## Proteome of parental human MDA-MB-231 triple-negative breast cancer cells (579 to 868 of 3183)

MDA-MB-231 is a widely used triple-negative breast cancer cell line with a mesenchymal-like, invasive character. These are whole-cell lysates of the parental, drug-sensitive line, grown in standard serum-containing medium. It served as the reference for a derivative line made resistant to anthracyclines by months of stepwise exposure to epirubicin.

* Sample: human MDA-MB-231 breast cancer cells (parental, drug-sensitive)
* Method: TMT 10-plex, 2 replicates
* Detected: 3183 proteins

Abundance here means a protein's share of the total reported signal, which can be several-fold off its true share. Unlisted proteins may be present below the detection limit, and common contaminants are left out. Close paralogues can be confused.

| gene | accession | protein name | abundance (%) |
| --- | --- | --- | --- |
| NEDD4L | Q96PU5 | E3 ubiquitin-protein ligase NEDD4-like | 0.045 |
| INF2 | Q27J81 | Inverted formin-2 | 0.045 |
| SLC7A1 | P30825 | High affinity cationic amino acid transporter 1 | 0.045 |
| RTRAF | Q9Y224 | RNA transcription, translation and transport factor protein | 0.045 |
| BUD31 | P41223 | Protein BUD31 homolog | 0.045 |
| ACTR10 | Q9NZ32 | Actin-related protein 10 | 0.045 |
| PLXNA1 | Q9UIW2 | Plexin-A1 | 0.045 |
| PAPOLA | P51003 | Poly(A) polymerase alpha | 0.045 |
| TAX1BP1 | Q86VP1 | Tax1-binding protein 1 | 0.045 |
| MARS1 | P56192 | Methionine--tRNA ligase, cytoplasmic | 0.045 |
| ADNP | Q9H2P0 | Activity-dependent neuroprotector homeobox protein | 0.045 |
| EIF4G1 | Q04637 | Eukaryotic translation initiation factor 4 gamma 1 | 0.045 |
| ELAVL1 | Q15717 | ELAV-like protein 1 | 0.045 |
| RPS9 | P46781 | Small ribosomal subunit protein uS4 | 0.045 |
| NUDT21 | O43809 | Cleavage and polyadenylation specificity factor subunit 5 | 0.045 |
| ADGRE5 | P48960 | Adhesion G protein-coupled receptor E5 | 0.045 |
| CANX | P27824 | Calnexin | 0.045 |
| HNRNPD | Q14103 | Heterogeneous nuclear ribonucleoprotein D0 | 0.044 |
| CLTB | P09497 | Clathrin light chain B | 0.044 |
| SURF2 | Q15527 | Surfeit locus protein 2 | 0.044 |
| IKBIP | Q70UQ0 | Inhibitor of nuclear factor kappa-B kinase-interacting protein | 0.044 |
| ALG5 | Q9Y673 | Dolichyl-phosphate beta-glucosyltransferase | 0.044 |
| THBS1 | P07996 | Thrombospondin-1 | 0.044 |
| SMAP | O00193 | Small acidic protein | 0.044 |
| RPS3 | P23396 | Small ribosomal subunit protein uS3 | 0.044 |
| NAGK | Q9UJ70 | N-acetyl-D-glucosamine kinase | 0.044 |
| RNF11 | Q9Y3C5 | RING finger protein 11 | 0.044 |
| BPNT2 | Q9NX62 | Golgi-resident adenosine 3',5'-bisphosphate 3'-phosphatase | 0.044 |
| NUP93 | Q8N1F7 | Nuclear pore complex protein Nup93 | 0.044 |
| SLC25A6 | P12236 | ADP/ATP translocase 3 | 0.044 |
| DNAJB11 | Q9UBS4 | DnaJ homolog subfamily B member 11 | 0.044 |
| THYN1 | Q9P016 | Thymocyte nuclear protein 1 | 0.043 |
| PNKP | Q96T60 | Bifunctional polynucleotide phosphatase/kinase | 0.043 |
| TMEM109 | Q9BVC6 | Voltage-gated monoatomic cation channel TMEM109 | 0.043 |
| TXNRD1 | Q16881 | Thioredoxin reductase 1, cytoplasmic | 0.043 |
| NDUFS8 | O00217 | NADH dehydrogenase [ubiquinone] iron-sulfur protein 8, mitochondrial | 0.043 |
| FAH | P16930 | Fumarylacetoacetase | 0.043 |
| TIMM44 | O43615 | Mitochondrial import inner membrane translocase subunit TIM44 | 0.043 |
| PSMD12 | O00232 | 26S proteasome non-ATPase regulatory subunit 12 | 0.043 |
| MCM3 | P25205 | DNA replication licensing factor MCM3 | 0.043 |
| TCP1 | P17987 | T-complex protein 1 subunit alpha | 0.043 |
| TAF15 | Q92804 | TATA-binding protein-associated factor 2N | 0.043 |
| CAV1 | Q03135 | Caveolin-1 | 0.043 |
| BROX | Q5VW32 | BRO1 domain-containing protein BROX | 0.043 |
| MIA3 | Q5JRA6 | Transport and Golgi organization protein 1 homolog | 0.043 |
| SNX1 | Q13596 | Sorting nexin-1 | 0.043 |
| FAM114A1 | Q8IWE2 | Protein NOXP20 | 0.043 |
| ABRACL | Q9P1F3 | Costars family protein ABRACL | 0.042 |
| KRT18 | P05783 | Keratin, type I cytoskeletal 18 | 0.042 |
| PSPC1 | Q8WXF1 | Paraspeckle component 1 | 0.042 |
| SERINC3 | Q13530 | Serine incorporator 3 | 0.042 |
| RAB1A | P62820 | Ras-related protein Rab-1A | 0.042 |
| EIF4G2 | P78344 | Eukaryotic translation initiation factor 4 gamma 2 | 0.042 |
| CYB5R1 | Q9UHQ9 | NADH-cytochrome b5 reductase 1 | 0.042 |
| CHMP4A | Q9BY43 | Charged multivesicular body protein 4a | 0.042 |
| UNC13D | Q70J99 | Protein unc-13 homolog D | 0.042 |
| SYNCRIP | O60506 | Heterogeneous nuclear ribonucleoprotein Q | 0.042 |
| ACSL4 | O60488 | Long-chain-fatty-acid--CoA ligase 4 | 0.042 |
| UBR5 | O95071 | E3 ubiquitin-protein ligase UBR5 | 0.042 |
| CHERP | Q8IWX8 | Calcium homeostasis endoplasmic reticulum protein | 0.041 |
| SLC43A3 | Q8NBI5 | Equilibrative nucleobase transporter 1 | 0.041 |
| PC | P11498 | Pyruvate carboxylase, mitochondrial | 0.041 |
| SMC3 | Q9UQE7 | Structural maintenance of chromosomes protein 3 | 0.041 |
| DLD | P09622 | Dihydrolipoyl dehydrogenase, mitochondrial | 0.041 |
| PSMA4 | P25789 | Proteasome subunit alpha type-4 | 0.041 |
| SH3GLB2 | Q9NR46 | Endophilin-B2 | 0.041 |
| PYM1 | Q9BRP8 | Partner of Y14 and mago | 0.041 |
| DCTD | P32321 | Deoxycytidylate deaminase | 0.041 |
| NUCKS1 | Q9H1E3 | Nuclear ubiquitous casein and cyclin-dependent kinase substrate 1 | 0.041 |
| SCAF1 | Q9H7N4 | Splicing factor, arginine/serine-rich 19 | 0.041 |
| HNRNPL | P14866 | Heterogeneous nuclear ribonucleoprotein L | 0.041 |
| DPAGT1 | Q9H3H5 | UDP-N-acetylglucosamine--dolichyl-phosphate N-acetylglucosaminephosphotransferase | 0.041 |
| IPO9 | Q96P70 | Importin-9 | 0.041 |
| ITPR3 | Q14573 | Inositol 1,4,5-trisphosphate-gated calcium channel ITPR3 | 0.041 |
| DDX23 | Q9BUQ8 | Probable ATP-dependent RNA helicase DDX23 | 0.04 |
| NPAT | Q14207 | Protein NPAT | 0.04 |
| MYH10 | P35580 | Myosin-10 | 0.04 |
| MRPL53 | Q96EL3 | Large ribosomal subunit protein mL53 | 0.04 |
| ZFYVE16 | Q7Z3T8 | Zinc finger FYVE domain-containing protein 16 | 0.04 |
| TRIP6 | Q15654 | Thyroid receptor-interacting protein 6 | 0.04 |
| PRPS1 | P60891 | Ribose-phosphate pyrophosphokinase 1 | 0.04 |
| XPO5 | Q9HAV4 | Exportin-5 | 0.04 |
| EPS15L1 | Q9UBC2 | Epidermal growth factor receptor substrate 15-like 1 | 0.04 |
| DNAJC7 | Q99615 | DnaJ homolog subfamily C member 7 | 0.04 |
| MRPS5 | P82675 | Small ribosomal subunit protein uS5m | 0.04 |
| THOC3 | Q96J01 | THO complex subunit 3 | 0.04 |
| OGDH | Q02218 | 2-oxoglutarate dehydrogenase complex component E1 | 0.04 |
| BAG2 | O95816 | BAG family molecular chaperone regulator 2 | 0.04 |
| RPRD1B | Q9NQG5 | Regulation of nuclear pre-mRNA domain-containing protein 1B | 0.039 |
| DBN1 | Q16643 | Drebrin | 0.039 |
| MYO9B | Q13459 | Unconventional myosin-IXb | 0.039 |
| LRRFIP2 | Q9Y608 | Leucine-rich repeat flightless-interacting protein 2 | 0.039 |
| SMC1A | Q14683 | Structural maintenance of chromosomes protein 1A | 0.039 |
| SBDS | Q9Y3A5 | Ribosome maturation protein SBDS | 0.039 |
| RAC1 | P63000 | Ras-related C3 botulinum toxin substrate 1 | 0.039 |
| HMGB2 | P26583 | High mobility group protein B2 | 0.039 |
| SRSF11 | Q05519 | Serine/arginine-rich splicing factor 11 | 0.039 |
| CRK | P46108 | Adapter molecule crk | 0.039 |
| RALA | P11233 | Ras-related protein Ral-A | 0.039 |
| UBA2 | Q9UBT2 | SUMO-activating enzyme subunit 2 | 0.039 |
| IKBKB | O14920 | Inhibitor of nuclear factor kappa-B kinase subunit beta | 0.039 |
| TRMT6 | Q9UJA5 | tRNA (adenine(58)-N(1))-methyltransferase non-catalytic subunit TRM6 | 0.038 |
| LIMCH1 | Q9UPQ0 | LIM and calponin homology domains-containing protein 1 | 0.038 |
| STAT6 | P42226 | Signal transducer and activator of transcription 6 | 0.038 |
| PNP | P00491 | Purine nucleoside phosphorylase | 0.038 |
| SCARB2 | Q14108 | Lysosome membrane protein 2 | 0.038 |
| ALDH9A1 | P49189 | 4-trimethylaminobutyraldehyde dehydrogenase | 0.038 |
| S100A4 | P26447 | Protein S100-A4 | 0.038 |
| ENAH | Q8N8S7 | Protein enabled homolog | 0.038 |
| PPP2CB | P62714 | Serine/threonine-protein phosphatase 2A catalytic subunit beta isoform | 0.038 |
| POLR1G | O15446 | DNA-directed RNA polymerase I subunit RPA34 | 0.038 |
| NUFIP2 | Q7Z417 | FMR1-interacting protein NUFIP2 | 0.038 |
| RPLP2 | P05387 | Large ribosomal subunit protein P2 | 0.038 |
| BOD1L1 | Q8NFC6 | Biorientation of chromosomes in cell division protein 1-like 1 | 0.038 |
| H1-4 | P10412 | Histone H1.4 | 0.038 |
| EPB41L2 | O43491 | Band 4.1-like protein 2 | 0.038 |
| SDAD1 | Q9NVU7 | Protein SDA1 homolog | 0.038 |
| RPS10 | P46783 | Small ribosomal subunit protein eS10 | 0.038 |
| GORASP2 | Q9H8Y8 | Golgi reassembly-stacking protein 2 | 0.037 |
| RCHY1 | Q96PM5 | RING finger and CHY zinc finger domain-containing protein 1 | 0.037 |
| AP2M1 | Q96CW1 | AP-2 complex subunit mu | 0.037 |
| ABHD10 | Q9NUJ1 | Palmitoyl-protein thioesterase ABHD10, mitochondrial | 0.037 |
| BTF3L4 | Q96K17 | Transcription factor BTF3 homolog 4 | 0.037 |
| EIF2AK2 | P19525 | Interferon-induced, double-stranded RNA-activated protein kinase | 0.037 |
| GLUD1 | P00367 | Glutamate dehydrogenase 1, mitochondrial | 0.037 |
| PTBP1 | P26599 | Polypyrimidine tract-binding protein 1 | 0.037 |
| SCAF4 | O95104 | SR-related and CTD-associated factor 4 | 0.037 |
| TXNDC12 | O95881 | Thioredoxin domain-containing protein 12 | 0.037 |
| RBM8A | Q9Y5S9 | RNA-binding protein 8A | 0.037 |
| RRM2 | P31350 | Ribonucleoside-diphosphate reductase subunit M2 | 0.037 |
| ATP2C1 | P98194 | Calcium-transporting ATPase type 2C member 1 | 0.037 |
| SMARCC2 | Q8TAQ2 | SWI/SNF complex subunit SMARCC2 | 0.037 |
| HSPG2 | P98160 | Basement membrane-specific heparan sulfate proteoglycan core protein | 0.037 |
| ERP29 | P30040 | Endoplasmic reticulum resident protein 29 | 0.037 |
| DDX3X | O00571 | ATP-dependent RNA helicase DDX3X | 0.037 |
| ACIN1 | Q9UKV3 | Apoptotic chromatin condensation inducer in the nucleus | 0.036 |
| SSR1 | P43307 | Translocon-associated protein subunit alpha | 0.036 |
| CLCC1 | Q96S66 | Chloride channel CLIC-like protein 1 | 0.036 |
| PGP | A6NDG6 | Glycerol-3-phosphate phosphatase | 0.036 |
| PALM2AKAP2 | Q9Y2D5 | PALM2-AKAP2 fusion protein | 0.036 |
| MRPL9 | Q9BYD2 | Large ribosomal subunit protein bL9m | 0.036 |
| RB1 | P06400 | Retinoblastoma-associated protein | 0.036 |
| PSMB5 | P28074 | Proteasome subunit beta type-5 | 0.036 |
| SPAG5 | Q96R06 | Sperm-associated antigen 5 | 0.036 |
| ZC3H18 | Q86VM9 | Zinc finger CCCH domain-containing protein 18 | 0.036 |
| CALR | P27797 | Calreticulin | 0.035 |
| THOP1 | P52888 | Thimet oligopeptidase | 0.035 |
| PSMB9 | P28065 | Proteasome subunit beta type-9 | 0.035 |
| ATP2B4 | P23634 | Plasma membrane calcium-transporting ATPase 4 | 0.035 |
| RPS27 | P42677 | Small ribosomal subunit protein eS27 | 0.035 |
| ROCK1 | Q13464 | Rho-associated protein kinase 1 | 0.035 |
| MRE11 | P49959 | Double-strand break repair protein MRE11 | 0.035 |
| HNRNPR | O43390 | Heterogeneous nuclear ribonucleoprotein R | 0.035 |
| ADD1 | P35611 | Alpha-adducin | 0.035 |
| SLC16A7 | O60669 | Monocarboxylate transporter 2 | 0.035 |
| GPATCH8 | Q9UKJ3 | G patch domain-containing protein 8 | 0.035 |
| MTA2 | O94776 | Metastasis-associated protein MTA2 | 0.035 |
| RPS2 | P15880 | Small ribosomal subunit protein uS5 | 0.035 |
| BBX | Q8WY36 | HMG box transcription factor BBX | 0.035 |
| HMBS | P08397 | Porphobilinogen deaminase | 0.035 |
| NONO | Q15233 | Non-POU domain-containing octamer-binding protein | 0.035 |
| PRTFDC1 | Q9NRG1 | Phosphoribosyltransferase domain-containing protein 1 | 0.035 |
| BPNT1 | O95861 | 3'(2'),5'-bisphosphate nucleotidase 1 | 0.035 |
| FKBP1A | P62942 | Peptidyl-prolyl cis-trans isomerase FKBP1A | 0.035 |
| PRPF4 | O43172 | U4/U6 small nuclear ribonucleoprotein Prp4 | 0.034 |
| RMDN1 | Q96DB5 | Regulator of microtubule dynamics protein 1 | 0.034 |
| TSN | Q15631 | Translin | 0.034 |
| COPS3 | Q9UNS2 | COP9 signalosome complex subunit 3 | 0.034 |
| TACC3 | Q9Y6A5 | Transforming acidic coiled-coil-containing protein 3 | 0.034 |
| AIDA | Q96BJ3 | Axin interactor, dorsalization-associated protein | 0.034 |
| NOP14 | P78316 | Nucleolar protein 14 | 0.034 |
| RPS26 | P62854 | Small ribosomal subunit protein eS26 | 0.034 |
| MYBBP1A | Q9BQG0 | Myb-binding protein 1A | 0.034 |
| WWTR1 | Q9GZV5 | WW domain-containing transcription regulator protein 1 | 0.034 |
| TSR1 | Q2NL82 | Pre-rRNA-processing protein TSR1 homolog | 0.034 |
| DDX46 | Q7L014 | Probable ATP-dependent RNA helicase DDX46 | 0.034 |
| SMCHD1 | A6NHR9 | Structural maintenance of chromosomes flexible hinge domain-containing protein 1 | 0.034 |
| RPL8 | P62917 | Large ribosomal subunit protein uL2 | 0.034 |
| RAB11B | Q15907 | Ras-related protein Rab-11B | 0.034 |
| SCP2 | P22307 | Sterol carrier protein 2 | 0.034 |
| AMDHD2 | Q9Y303 | N-acetylglucosamine-6-phosphate deacetylase | 0.034 |
| AGPS | O00116 | Alkyldihydroxyacetonephosphate synthase, peroxisomal | 0.034 |
| ALDH2 | P05091 | Aldehyde dehydrogenase, mitochondrial | 0.034 |
| UAP1 | Q16222 | UDP-N-acetylhexosamine pyrophosphorylase | 0.034 |
| DHPS | P49366 | Deoxyhypusine synthase | 0.034 |
| DSP | P15924 | Desmoplakin | 0.034 |
| CLINT1 | Q14677 | Clathrin interactor 1 | 0.034 |
| RPN2 | P04844 | Dolichyl-diphosphooligosaccharide--protein glycosyltransferase subunit 2 | 0.034 |
| PPL | O60437 | Periplakin | 0.033 |
| SAMHD1 | Q9Y3Z3 | Deoxynucleoside triphosphate triphosphohydrolase SAMHD1 | 0.033 |
| RPL15 | P61313 | Large ribosomal subunit protein eL15 | 0.033 |
| IK | Q13123 | Protein Red | 0.033 |
| ARL3 | P36405 | ADP-ribosylation factor-like protein 3 | 0.033 |
| EPHA2 | P29317 | Ephrin type-A receptor 2 | 0.033 |
| PDLIM5 | Q96HC4 | PDZ and LIM domain protein 5 | 0.033 |
| USP5 | P45974 | Ubiquitin carboxyl-terminal hydrolase 5 | 0.033 |
| NAT10 | Q9H0A0 | RNA cytidine acetyltransferase | 0.033 |
| TUBG1 | P23258 | Tubulin gamma-1 chain | 0.033 |
| SEC24B | O95487 | Protein transport protein Sec24B | 0.033 |
| APMAP | Q9HDC9 | Adipocyte plasma membrane-associated protein | 0.033 |
| STRN | O43815 | Striatin | 0.033 |
| CSTF3 | Q12996 | Cleavage stimulation factor subunit 3 | 0.033 |
| NHERF2 | Q15599 | Na(+)/H(+) exchange regulatory cofactor NHE-RF2 | 0.033 |
| ZMPSTE24 | O75844 | CAAX prenyl protease 1 homolog | 0.033 |
| HSPA4L | O95757 | Heat shock 70 kDa protein 4L | 0.033 |
| MRPS18A | Q9NVS2 | Large ribosomal subunit protein mL66 | 0.033 |
| TP53BP1 | Q12888 | TP53-binding protein 1 | 0.033 |
| PCIF1 | Q9H4Z3 | mRNA (2'-O-methyladenosine-N(6)-)-methyltransferase | 0.033 |
| WBP4 | O75554 | WW domain-binding protein 4 | 0.033 |
| RUVBL1 | Q9Y265 | RuvB-like 1 | 0.033 |
| REXO2 | Q9Y3B8 | Oligoribonuclease, mitochondrial | 0.033 |
| TXNL1 | O43396 | Thioredoxin-like protein 1 | 0.033 |
| KIAA1217 | Q5T5P2 | Sickle tail protein homolog | 0.033 |
| TTK | P33981 | Dual specificity protein kinase TTK | 0.033 |
| RFK | Q969G6 | Riboflavin kinase | 0.033 |
| UBQLN2 | Q9UHD9 | Ubiquilin-2 | 0.033 |
| GFPT1 | Q06210 | Glutamine--fructose-6-phosphate aminotransferase [isomerizing] 1 | 0.033 |
| HSD17B4 | P51659 | Peroxisomal multifunctional enzyme type 2 | 0.033 |
| DLAT | P10515 | Dihydrolipoyllysine-residue acetyltransferase component of pyruvate dehydrogenase complex, mitochondrial | 0.032 |
| SEPTIN7 | Q16181 | Septin-7 | 0.032 |
| TFG | Q92734 | Protein TFG | 0.032 |
| ASNS | P08243 | Asparagine synthetase [glutamine-hydrolyzing] | 0.032 |
| MCM2 | P49736 | DNA replication licensing factor MCM2 | 0.032 |
| IFIT3 | O14879 | Interferon-induced protein with tetratricopeptide repeats 3 | 0.032 |
| RALGAPA1 | Q6GYQ0 | Ral GTPase-activating protein subunit alpha-1 | 0.032 |
| ACADVL | P49748 | Very long-chain specific acyl-CoA dehydrogenase, mitochondrial | 0.032 |
| PPP4R2 | Q9NY27 | Serine/threonine-protein phosphatase 4 regulatory subunit 2 | 0.032 |
| CS | O75390 | Citrate synthase, mitochondrial | 0.032 |
| NUP54 | Q7Z3B4 | Nucleoporin p54 | 0.032 |
| IGF2R | P11717 | Cation-independent mannose-6-phosphate receptor | 0.032 |
| SNAP23 | O00161 | Synaptosomal-associated protein 23 | 0.032 |
| RNF214 | Q8ND24 | RING finger protein 214 | 0.032 |
| PSMD1 | Q99460 | 26S proteasome non-ATPase regulatory subunit 1 | 0.032 |
| CD47 | Q08722 | Leukocyte surface antigen CD47 | 0.032 |
| DPP3 | Q9NY33 | Dipeptidyl peptidase 3 | 0.032 |
| C1QBP | Q07021 | Complement component 1 Q subcomponent-binding protein, mitochondrial | 0.032 |
| SUCLG2 | Q96I99 | Succinate--CoA ligase [GDP-forming] subunit beta, mitochondrial | 0.032 |
| SNX9 | Q9Y5X1 | Sorting nexin-9 | 0.032 |
| FNBP4 | Q8N3X1 | Formin-binding protein 4 | 0.032 |
| AGK | Q53H12 | Acylglycerol kinase, mitochondrial | 0.032 |
| PDCD5 | O14737 | Programmed cell death protein 5 | 0.032 |
| HSPBP1 | Q9NZL4 | Hsp70-binding protein 1 | 0.032 |
| PARK7 | Q99497 | Parkinson disease protein 7 | 0.031 |
| BUB3 | O43684 | Mitotic checkpoint protein BUB3 | 0.031 |
| EXOSC8 | Q96B26 | Exosome complex component RRP43 | 0.031 |
| HSD17B12 | Q53GQ0 | Very-long-chain 3-oxoacyl-CoA reductase | 0.031 |
| ZC3H15 | Q8WU90 | Zinc finger CCCH domain-containing protein 15 | 0.031 |
| ADAM17 | P78536 | Disintegrin and metalloproteinase domain-containing protein 17 | 0.031 |
| PSMC3 | P17980 | 26S proteasome regulatory subunit 6A | 0.031 |
| IL18 | Q14116 | Interleukin-18 | 0.031 |
| TECR | Q9NZ01 | Very-long-chain enoyl-CoA reductase | 0.031 |
| ABCB10 | Q9NRK6 | ATP-binding cassette sub-family B member 10, mitochondrial | 0.031 |
| SEC24C | P53992 | Protein transport protein Sec24C | 0.031 |
| THOC2 | Q8NI27 | THO complex subunit 2 | 0.031 |
| NDE1 | Q9NXR1 | Nuclear distribution protein nudE homolog 1 | 0.031 |
| PDLIM4 | P50479 | PDZ and LIM domain protein 4 | 0.031 |
| ANKRD17 | O75179 | Ankyrin repeat domain-containing protein 17 | 0.031 |
| RCC1L | Q96I51 | RCC1-like G exchanging factor-like protein | 0.031 |
| BAD | Q92934 | Bcl2-associated agonist of cell death | 0.031 |
| LARP4 | Q71RC2 | La-related protein 4 | 0.03 |
| DCPS | Q96C86 | m7GpppX diphosphatase | 0.03 |
| CIR1 | Q86X95 | Corepressor interacting with RBPJ 1 | 0.03 |
| SFPQ | P23246 | Splicing factor, proline- and glutamine-rich | 0.03 |
| RO60 | P10155 | RNA-binding protein RO60 | 0.03 |
| NUFIP1 | Q9UHK0 | FMR1-interacting protein NUFIP1 | 0.03 |
| SYNE1 | Q8NF91 | Nesprin-1 | 0.03 |
| TPM4 | P67936 | Tropomyosin alpha-4 chain | 0.03 |
| ATXN2L | Q8WWM7 | Ataxin-2-like protein | 0.03 |
| MAGED2 | Q9UNF1 | Melanoma-associated antigen D2 | 0.03 |
| CCAR1 | Q8IX12 | Cell division cycle and apoptosis regulator protein 1 | 0.03 |
| XPO1 | O14980 | Exportin-1 | 0.03 |
| ARHGEF2 | Q92974 | Rho guanine nucleotide exchange factor 2 | 0.03 |
| CARS1 | P49589 | Cysteine--tRNA ligase, cytoplasmic | 0.03 |
| PRKCI | P41743 | Protein kinase C iota type | 0.03 |
| TRAF2 | Q12933 | TNF receptor-associated factor 2 | 0.03 |
| ACOX1 | Q15067 | Peroxisomal acyl-coenzyme A oxidase 1 | 0.03 |
| THEM6 | Q8WUY1 | Protein THEM6 | 0.03 |
| FUBP1 | Q96AE4 | Far upstream element-binding protein 1 | 0.03 |
| AIP | O00170 | AH receptor-interacting protein | 0.03 |
| UIMC1 | Q96RL1 | BRCA1-A complex subunit RAP80 | 0.03 |
| SNRPA1 | P09661 | U2 small nuclear ribonucleoprotein A' | 0.03 |
| UBXN7 | O94888 | UBX domain-containing protein 7 | 0.03 |
| ATP2B1 | P20020 | Plasma membrane calcium-transporting ATPase 1 | 0.03 |
| NEMF | O60524 | Ribosome quality control complex subunit NEMF | 0.03 |
| PPIG | Q13427 | Peptidyl-prolyl cis-trans isomerase G | 0.03 |
| AKT1 | P31749 | RAC-alpha serine/threonine-protein kinase | 0.03 |
| CRYZ | Q08257 | Quinone oxidoreductase | 0.03 |
| RAB6A | P20340 | Ras-related protein Rab-6A | 0.03 |
| EWSR1 | Q01844 | RNA-binding protein EWS | 0.029 |
| CSTF1 | Q05048 | Cleavage stimulation factor subunit 1 | 0.029 |